Mus musculus Lrrc34 – Leucine-rich repeat-containing protein 34

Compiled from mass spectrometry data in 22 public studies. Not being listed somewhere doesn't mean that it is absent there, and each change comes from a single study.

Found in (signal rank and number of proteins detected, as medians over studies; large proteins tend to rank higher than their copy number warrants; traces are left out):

- round spermatids — rank 770 of 6100 (2 studies, 680 to 860)
- testis — rank 990 of 4400 (7 studies, 260 to 1200)
- sperm — rank 1200 of 4600 (2 studies, 1100 to 1400)
- embryonic stem cells — rank 3100 of 5300 (5 studies, 2900 to 4300)
- pluripotent stem cells — rank 3900 of 7000 (1 study)

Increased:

- wild-type LSD1 rescue vs Lsd1 knockout [mouse CCE embryonic stem cells]: 1.4x (n=4)
- round spermatids vs late diplotene spermatocytes [sorted male germ cells from mouse testis]: 2.4x (n=3)
- early pachytene vs zygotene spermatocytes [sorted male germ cells from mouse testis]: 6.1x (n=3)

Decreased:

- 24 h of epiblast-like cell induction vs untreated [mouse embryonic stem cells (E14TG2a) differentiated towards epiblast-like cells]: 2.4x (n=4)
- mTOR inhibitor (24 h) vs untreated [mouse E14 embryonic stem cells]: 2.3x (n=3)
- mTOR inhibitor (48 h) vs untreated [mouse E14 embryonic stem cells]: 2.6x (n=3)
- epiblast-like cells (48 h differentiation) vs naive embryonic stem cells, both wild type [epiblast-like cells differentiated for 48 h from mouse J1 embryonic stem cells vs naive mouse J1 embryonic stem cells cultured in 2i/LIF]: 4.3x (n=3)
- Tmem232 knockout vs wild type [sperm from the cauda epididymis of 8-week-old male mice]: 3.2x (n=3)
- human aromatase overexpression (AROM+) vs wild type [testis of 11-month-old male mice]: 3x (n=3)
- Mov10l1 conditional knockout vs littermate control [testes of adult mice]: 2.1x (n=5)
- NHWD870 (4 mg/kg, 3 weeks) vs untreated [testis of six-week-old male C57 mice]: 2x (n=3)